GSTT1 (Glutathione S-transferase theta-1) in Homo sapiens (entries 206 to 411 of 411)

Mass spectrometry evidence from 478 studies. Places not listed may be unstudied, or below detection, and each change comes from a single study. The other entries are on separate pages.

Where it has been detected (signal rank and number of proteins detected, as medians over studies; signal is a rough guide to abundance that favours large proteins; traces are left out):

- temporal artery	#2300 of 4200 (1 study)
- cerebral organoids	#3100 of 7500 (3 studies, 2400 to 3600)
- U2OS cells	#2900 of 6600 (9 studies, middle half 2600 to 3200)
- vertebra	#2700 of 5700 (1 study)
- skin fibroblasts	#3100 of 7300 (2 studies, 2200 to 4000)
- breast	#2600 of 5000 (2 studies, 1100 to 4000)
- bronchial epithelial cells	#2700 of 5500 (1 study)
- iPSC-derived microglia	#2000 of 3100 (3 studies, 1200 to 2600)
- colon submucosa/wall	#2000 of 3000 (1 study)
- thyroid gland	#2400 of 4100 (2 studies, 2100 to 2700)
- PC-3 cells	#3000 of 6600 (8 studies, middle half 2200 to 3700)
- stratum corneum	#2200 of 3500 (1 study)
- Calu-3 cells (Homo sapiens with Severe acute respiratory syndrome coronavirus 2)	#3300 of 7400 (3 studies, 1600 to 4500)
- colon organoids	#2200 of 3300 (3 studies, 1200 to 2600)
- differentiated neurons	#2200 of 3200 (1 study)
- monocyte-derived mature dendritic cells (Homo sapiens with Human alphaherpesvirus 2)	#2400 of 3900 (1 study)
- OMM2.5 cells	#2200 of 3400 (1 study)
- prefrontal cortex	#2800 of 5100 (2 studies, 330 to 5300)
- honeycomb cyst airway	#2300 of 3500 (1 study)
- head and neck squamous cell carcinoma tumor	#3800 of 9200 (1 study)
- BT-474 cells	#3100 of 6100 (3 studies, 2000 to 3100)
- dentate gyrus	#2800 of 4900 (1 study)
- colorectal cancer organoid cells	#2700 of 4700 (2 studies, 1800 to 3600)
- bone marrow plasma cells	#2500 of 3900 (1 study)
- MRC-5 cells	#3100 of 5900 (1 study)
- MIA PaCa-2 cells	#3400 of 7000 (3 studies, 2400 to 5900)
- vertebra bone marrow	#3000 of 5400 (1 study)
- skeletal muscle myotubes	#2400 of 3600 (1 study)
- SW1463 cells	#3800 of 8600 (1 study)
- ARPE-19 cells	#3400 of 6600 (2 studies, 1600 to 5100)
- HFFF-TERT fibroblasts (Homo sapiens with human cytomegalovirus)	#3100 of 5800 (1 study)
- HT-29 cells	#4000 of 9100 (3 studies, 3400 to 4600)
- MRC-5 cells (Homo sapiens with Simian adenovirus Y25 with Severe acute respiratory syndrome coronavirus 2)	#3200 of 5900 (1 study)
- umbilical vein endothelial cells	#3200 of 5900 (3 studies, 3000 to 3800)
- colorectal tumor	#3100 of 5100 (4 studies, 1300 to 4900)
- DAOY cells	#3600 of 7000 (1 study)
- iPSC-derived myoblasts	#3300 of 5700 (1 study)
- SW480 cells	#3900 of 8200 (4 studies, 2600 to 4900)
- occipital artery	#2800 of 4200 (1 study)
- HFF-1 cells	#2800 of 4000 (3 studies, 1900 to 3600)
- granulosa cells	#3000 of 4600 (1 study)
- SW620 cells	#3700 of 7200 (2 studies, 3300 to 4200)
- placenta barrier model	#3700 of 7000 (1 study)
- HaCaT cells	#4200 of 9000 (2 studies, 3800 to 4700)
- medulloblastoma	#3800 of 7200 (1 study)
- mesenchymal stem cells	#3500 of 6300 (1 study)
- DKFZ-BT40 cells	#3400 of 5600 (1 study)
- BJ-5ta cells	#3600 of 6400 (1 study)
- aortic smooth muscle cells	#3300 of 5300 (1 study)
- NCI-H1568 cells	#3900 of 7200 (1 study)
- neutrophils	#3200 of 5000 (1 study)
- coronary artery endothelial cells	#3200 of 4800 (1 study)
- pancreatic cancer cells	#3700 of 6300 (1 study)
- SK-OV-3 cells	#3300 of 4900 (2 studies, 3200 to 3400)
- monocyte-derived macrophages	#3600 of 5800 (2 studies, 3300 to 3900)
- GAMG cells	#3800 of 6600 (1 study)
- PNT1A cells	#3500 of 5300 (1 study)
- iPSC-derived macrophages	#3800 of 6400 (2 studies, 2500 to 5100)
- anterior lens capsule	#3500 of 5500 (1 study)
- BT-549 cells	#4000 of 7000 (1 study)
- MCF-7 cells	#4000 of 6900 (13 studies, middle half 2600 to 4500)
- pancreatic neuroendocrine neoplasm	#4000 of 7000 (1 study)
- LP-1 cells	#4400 of 8100 (1 study)
- RKO cells	#4000 of 6700 (2 studies, 3000 to 5000)
- lentoid bodies	#4600 of 8700 (1 study)
- synovial membrane	#4100 of 7000 (1 study)
- iPSC-derived astrocytes (Homo sapiens with JC polyomavirus)	#4300 of 7600 (1 study)
- pericytes	#4000 of 6500 (1 study)
- Huh7 cells	#3900 of 6200 (1 study)
- HFFF-TERT fibroblasts	#3800 of 5700 (1 study)
- HFFF-TERT fibroblasts (Homo sapiens with Human betaherpesvirus 5)	#4400 of 7800 (1 study)
- AML cells	#4100 of 6600 (1 study)
- osteoblasts	#4200 of 7100 (1 study)
- A375R cells	#3800 of 5600 (1 study)
- EGI-1 cells	#3800 of 5800 (1 study)
- neural progenitor cells	#3800 of 5700 (1 study)
- PSN1 cells	#4800 of 8900 (1 study)
- HPAC cells	#4000 of 6100 (1 study)
- memory T cells	#3800 of 5500 (1 study)
- iPSC-derived dopaminergic neurons	#4900 of 8800 (1 study)
- pericytes (Homo sapiens with Severe acute respiratory syndrome coronavirus 2)	#4200 of 6500 (1 study)
- Ishikawa cells	#4300 of 6800 (1 study)
- U251 cells	#4300 of 6600 (2 studies, 3800 to 4800)
- OVCAR-3 cells	#4900 of 8700 (2 studies, 4900 to 5000)
- pericytes (Homo sapiens with Human immunodeficiency virus 1 with Severe acute respiratory syndrome coronavirus 2)	#4300 of 6500 (1 study)
- THP-1 cells	#4200 of 6100 (1 study)
- OV231 cells	#4600 of 7200 (1 study)
- K562 cells	#4600 of 7300 (4 studies, 3300 to 5600)
- cortical organoids	#4200 of 6100 (1 study)
- metastatic pancreatic ductal adenocarcinoma tumor	#4600 of 7000 (1 study)
- SH-SY5Y cells	#5300 of 9400 (3 studies, 4600 to 6500)
- SKOV3-IP1 cells	#4400 of 6300 (1 study)
- prostate cancer cells	#5500 of 9600 (1 study)
- TT cells	#5100 of 8100 (1 study)
- LNCaP AI cells	#4600 of 6700 (1 study)
- transplanted colon organoids	#4600 of 6700 (1 study)
- neural stem cells	#5200 of 8400 (2 studies, 4400 to 6000)
- A375 cells	#5100 of 8000 (5 studies, 3700 to 6300)
- glioma stem cells	#4900 of 7000 (1 study)
- U-87 MG cells	#5100 of 7400 (3 studies, 860 to 5700)
- cholangiocytes	#5200 of 7500 (1 study)
- SK-MEL-147 cells	#5400 of 8000 (1 study)
- kidney tubular epithelial cells	#6000 of 9200 (1 study)
- LPS141 cells	#5700 of 8200 (1 study)
- 1321N1 cells	#6800 of 11000 (1 study)
- SK-MEL-28 cells	#7500 of 11000 (1 study)

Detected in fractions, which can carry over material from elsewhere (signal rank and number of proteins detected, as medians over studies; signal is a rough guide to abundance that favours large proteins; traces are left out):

- liver, S9 fraction	#190 of 850 (1 study)
- seminal plasma, extracellular vesicles	#320 of 2200 (1 study)
- primary hepatocytes, culture medium	#210 of 870 (1 study)
- SW480 cells, culture medium	#830 of 5100 (1 study)
- LNCaP cells, extracellular vesicles	#760 of 3800 (1 study)
- spinal cord, synaptoneurosomes	#1000 of 5500 (1 study)
- amniotic fluid, extracellular vesicles	#880 of 4100 (2 studies, 840 to 910)
- brain white matter, myelin	#1100 of 4600 (1 study)

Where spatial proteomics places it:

- cytosol	U2OS cells, SGBS adipocytes, SGBS preadipocytes, iPSC-CMs

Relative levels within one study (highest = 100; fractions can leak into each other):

- MCF7 cells 100, LCC2 cells 90, BT-549 cells 50, HCC1954 cells 45, down to HCC1187 cells 25
- HCC1419 cells 100, MCF7 cells 29, HCC38 cells 25, MDA-MB-157 cells 25, down to T47D cells 9
- MDA-MB-453 cells 100, SUM185PE cells 51, HCC2157 cells 39, BT-549 cells 33, down to MDA-MB-468 cells 20
- hepatocytes 100, hepatic stellate cells 2, liver sinusoidal endothelial cells 1
- CCRF-SB cells 100, COG-LL-402h cells 76, MHH-CALL-2 cells 72, COG-LL-356h cells 50, down to MOLT-16 cells 4
- HepG2 cells 100, Hep3B cells 11, SNU-387 cells 5, SNU-182 cells 3, down to HLE cells 1
- NCI-H2030 cells 100, MCF7 cells 44, SK-MEL-147 cells 12, LPS141 cells 12, down to K562 cells 11
- CaOV3 cells 100, KURAMOCHI cells 67, JHOC-5 cells 59, NIH:OVCAR-3 cells 56, down to A2780 cells 23

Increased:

- human 22Rv1 prostate cancer cells | PeS-9 (4 µM, 48 h) vs DMSO vehicle | quantified only in PeS-9 48 h (n=3)
- human bone marrow-derived mesenchymal stromal cells expanded in culture | adipogenic differentiation (14 days) vs undifferentiated | 5.1-fold (n=5)
- human neocortex-derived neuroepithelial stem cell cultures | 30 days of differentiation vs undifferentiated stem cells | 1.8-fold (n=3)
- human neocortex-derived neuroepithelial stem cell cultures | 60 days of differentiation vs undifferentiated stem cells | 2.1-fold (n=3)
- human neocortex-derived neuroepithelial stem cell cultures | 90 days of differentiation vs undifferentiated stem cells | 2.7-fold (n=3)
- human neocortex-derived neuroepithelial stem cell cultures | 120 days of differentiation vs undifferentiated stem cells | 2.9-fold (n=2)
- esophageal biopsies from humans | Barrett's esophagus vs normal esophagus | 2-fold (n=5)
- human HCC827 lung adenocarcinoma cells | gefitinib-resistant HCC827/GR vs parental HCC827 | 2.6-fold (n=3)
- human iPSC-derived cells carrying doxycycline-inducible NGN2, cultured feeder-free | day 7 of neuronal induction vs undifferentiated iPSCs | 1.6-fold (n=3)
- human iPSC-derived cardiomyocytes | day 60 vs day 5 of maturation, cTnC D65A mutant | 2.3-fold (n=3)
- human induced pluripotent stem cells differentiated into keratinocytes in culture | passage 0 vs day 17 of differentiation | 1.5-fold (n=5)
- immortalized human KM155C25 skeletal muscle satellite cells | differentiation day 1 (24 h) vs proliferating myoblasts (day -1) | 1.5-fold (n=3)
- immortalized human KM155C25 skeletal muscle satellite cells | differentiation day 2 (48 h) vs proliferating myoblasts (day -1) | 1.5-fold (n=3)
- immortalized human KM155C25 skeletal muscle satellite cells | differentiation day 3 (72 h) vs proliferating myoblasts (day -1) | 1.6-fold (n=3)
- immortalized human KM155C25 skeletal muscle satellite cells | differentiation day 4 (96 h) vs proliferating myoblasts (day -1) | 1.6-fold (n=3)
- human LNCaP cells grown in charcoal-stripped serum medium | 10 nM R1881 vs ethanol vehicle | 1.8-fold (n=3)
- human MCF7 breast cancer cells | long-term estrogen-deprived (LTED) vs parental, both serum-starved and unstimulated | 1.7-fold (n=3)
- human MCF7 breast cancer cells | long-term estrogen-deprived (LTED) cells in their own estrogen-free medium vs parental cells in normal medium | 2-fold (n=3)
- human MCF7 breast cancer cells | long-term estrogen deprivation vs parental regular medium | 2.5-fold (n=3)
- hSYN1::dTomato-positive cells FACS-sorted from telencephalic organoids grown from human H9 dual reporter stem cells | day 120 vs day 40 in hSYN1::dTomato+ neurons | 1.5-fold (n=3)
- pancreatic cells differentiated in vitro from human embryonic stem cell line HUES8 | day 59 duct-like organoids vs day 13 pancreatic progenitors | 1.9-fold (n=3)
- patient-derived glioblastoma cell lines grown as neurospheres | CHI3L1 overexpression vs empty vector | 5.9-fold (n=5)
- human PC3 cells | compound T (48 h) vs DMSO | 1.7-fold (n=3)
- human ReNcell neural stem cells differentiated into neurons | day 3 vs day 0 of neuronal induction, 2D culture | 1.7-fold (n=2)
- human ReNcell neural stem cells differentiated into neurons | day 8 vs day 0 of neuronal induction, 2D culture | 2.6-fold (n=2)
- human ReNcell neural stem cells differentiated into neurons | day 18 vs day 0 of neuronal induction, 2D culture | 5.8-fold (n=2)
- human ReNcell neural stem cells differentiated into neurons | day 18 vs day 0 of neuronal induction, 3D culture | 2.1-fold (n=2)
- human SH-SY5Y neuroblastoma cells | differentiated vs undifferentiated, wild type | 2-fold (n=3)
- human SH-SY5Y neuroblastoma cells | differentiation for 10 days vs undifferentiated, wild type | 2.4-fold (n=3)

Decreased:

- primary B cells isolated from human peripheral blood and cultured | EBV infection (4 days) vs uninfected | 2.1-fold (n=3)
- primary B cells isolated from human peripheral blood and cultured | EBV infection (7 days) vs uninfected | 1.9-fold (n=3)
- surgically resected breast tissue from patients with triple-negative breast cancer | triple-negative breast tumor vs matched adjacent non-tumor tissue | 3.1-fold (n=9)
- human C3A hepatocellular carcinoma cells | 3D culture vs 2D culture | 1.6-fold (n=3)
- human CHLA-25 Ewing sarcoma cells with doxycycline-inducible EWSR1-ERG shRNA | doxycycline-induced EWSR1-ERG knockdown vs untreated | 2.6-fold (n=3)
- colon tissue from colorectal cancer patients | colorectal cancer tumor vs adjacent normal tissue | 2.1-fold (n=45)
- colorectal adenocarcinoma tissue of colorectal cancer patients vs colonic mucosa of colorectal cancer patients | colorectal adenocarcinoma vs matched benign colonic mucosa | 1.9-fold (n=15)
- microdissected parenchymal regions of pancreas from pancreatic ductal adenocarcinoma patients | neoplastic parenchyma vs histologically healthy acinar parenchyma | 4.4-fold (n=9)
- 3D spheroids of primary human hepatocytes | serum-free substitute vs fetal bovine serum at seeding, 1 week culture | 1.5-fold (n=4)
- human HFF-1 foreskin fibroblasts | HCMV infection (72 h) vs mock, in wild-type cells | 2.3-fold (n=4)
- human HFF-1 foreskin fibroblasts | HCMV infection (48 h) vs mock, in ZAP knockout cells | 1.5-fold (n=4)
- ileal biopsies from patients with Crohn's disease | ulcer edge vs paired non-involved tissue | 1.5-fold (n=8)
- H9 human embryonic stem cells differentiating into induced neurons by NGN2 induction | day 10 vs day 0 of neuronal differentiation | 1.5-fold (n=2)
- H9 human embryonic stem cells differentiating into induced neurons by NGN2 induction | day 12 vs day 0 of neuronal differentiation | 1.7-fold (n=2)
- infrarenal abdominal aorta tissue from human adults | aneurysm tissue without thrombus vs control aorta | 3.8-fold (n=5)
- laser-microdissected inner epidermis (excluding stratum corneum) of human skin biopsies | lesional vs non-lesional skin of psoriasis patients | 1.5-fold (n=8)
- laser-microdissected inner epidermis (excluding stratum corneum) of human skin biopsies | lesional psoriasis skin vs healthy control skin | 1.7-fold (n=8)
- human Ff-I01 iPSCs differentiated into hepatocyte-like cells in 2D culture | day 4 of differentiation vs day 0 iPSCs | 2-fold (n=2)
- human Ff-I01 iPSCs differentiated into hepatocyte-like cells in 2D culture | day 7 of differentiation vs day 0 iPSCs | 4.6-fold (n=3)
- human Ff-I01 iPSCs differentiated into hepatocyte-like cells in 2D culture | day 9 of differentiation vs day 0 iPSCs | 3.8-fold (n=3)
- human Ff-I01 iPSCs differentiated into hepatocyte-like cells in 2D culture | day 11 of differentiation vs day 0 iPSCs | 4.2-fold (n=3); this study has 2 more such comparisons
- adjacent non-tumour kidney tissue from patients with chromophobe renal cell carcinoma | chromophobe renal cell carcinoma tumour vs adjacent healthy kidney tissue | 2-fold (n=10)
- liver tissue from patients with hepatocellular carcinoma | hepatocellular carcinoma tumor vs adjacent non-tumor tissue | 2.1-fold (n=124)
- liver tissue of hepatocellular carcinoma patients | hepatocellular carcinoma tumor vs matched adjacent non-tumor tissue | 4.6-fold (n=8)
- immune cell-depleted cell pellets (tumor, hepatocyte and stromal cells) from liver tissue of patients with hepatocellular carcinoma | hepatocellular carcinoma tumor vs adjacent non-tumorous liver | 2.5-fold (n=29)
- RIPA-soluble protein fraction of human liver tissue | severe alcohol-related hepatitis vs healthy liver | 3.7-fold (n=11)
- RIPA-soluble protein fraction of human liver tissue | severe alcohol-related hepatitis vs alcohol-related cirrhosis | 2.7-fold (n=12)
- lung tissue of non-small cell lung cancer patients | lung tumor vs normal tumor-adjacent tissue | 1.5-fold (n=25)
- early-stage non-small cell lung cancer tumours | squamous cell carcinoma vs adenocarcinoma | 1.3-fold (n=32)
- early-stage non-small cell lung cancer tumours | large cell neuroendocrine carcinoma vs adenocarcinoma | 1.6-fold (n=10)
- human MHH-ES-1 Ewing sarcoma cells with doxycycline-inducible EWSR1-FLI1 shRNA | doxycycline-induced EWSR1-FLI1 knockdown vs untreated | 1.6-fold (n=3)
- formalin-fixed paraffin-embedded pancreas tissue from people | acinar cell carcinoma vs normal | 1.8-fold (n=9)
- formalin-fixed paraffin-embedded pancreas tissue from people | pancreatic ductal adenocarcinoma vs normal | 1.7-fold (n=9)
- human PaTu-8902 pancreatic cancer cells | 500 nM brequinar (7 days) vs DMSO | 1.5-fold (n=3)
- laser-microdissected cells from formalin-fixed prostate tissue of a patient with signet ring cell carcinoma | signet ring carcinoma cells vs non-cancerous epithelial cells | 2.2-fold (n=3)
- orthotopic tumours from human LNCaP prostate cancer cells grown in the prostate of male nude mice | castration-resistant LNCaP-AI vs hormone-naive LNCaP tumours | 2.7-fold (n=3)
- human PSN1 pancreatic cancer cells | JNJ-64619178 plus indisulam (96 h) vs DMSO | 1.9-fold (n=8)
- in vitro differentiated human SGBS adipocytes | 10 µM TBBPA vs DMSO (8 days) | 1.6-fold (n=4)
- in vitro differentiated human SGBS adipocytes | 10 µM TCBPA vs DMSO (8 days) | 1.6-fold (n=4)
- human SKOV3-IP1 ovarian cancer cells | 500 nM decitabine vs untreated | 2-fold (n=3)
- human U-2 OS osteosarcoma cells | CPSF6 knockdown vs non-silencing control, both at 37 °C | 2-fold (n=4)
- human U-2 OS osteosarcoma cells | CPSF6 knockdown vs non-silencing control, both at 32 °C | 1.6-fold (n=4)
- human U-2 OS osteosarcoma cells | CPSF6 knockdown vs non-silencing control, both at 39 °C | 2.3-fold (n=4)

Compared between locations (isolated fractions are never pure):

- extracellular vesicles isolated by density gradient from postmortem brain tissue of individuals with Alzheimer's disease | density fraction 4 (endo-lysosomal-enriched EVs) vs fraction 1 (plasma membrane-enriched EVs) | 1.7-fold lower (n=8)
- extracellular vesicles isolated by density gradient from postmortem brain tissue of individuals with Alzheimer's disease | density fraction 8 vs fraction 1 | 2.6-fold lower (n=5)
- Homo sapiens CD4+ T cells | nucleus vs cytosol, resting cells | 2.4-fold lower (n=3)
- Homo sapiens CD4+ T cells | membrane/organelle fraction vs cytosol, resting cells | 2.4-fold lower (n=3)
- Homo sapiens | hepatic stellate cells vs hepatocytes | 41-fold lower (n=3)
- Homo sapiens | HepG2 cells vs PH5CH hepatocytes | 77-fold higher (n=3)
- Homo sapiens | KURAMOCHI vs CAOV3 cells | 1.5-fold lower (n=6)
- Homo sapiens | liver sinusoidal endothelial cells vs hepatocytes | 89-fold lower (n=3)
- Homo sapiens | islets vs exocrine tissue, non-pregnant | 2-fold lower (n=6)
- Homo sapiens | PC3 vs 22RV1 cells, both vehicle controls in full medium | 2.9-fold lower (n=2)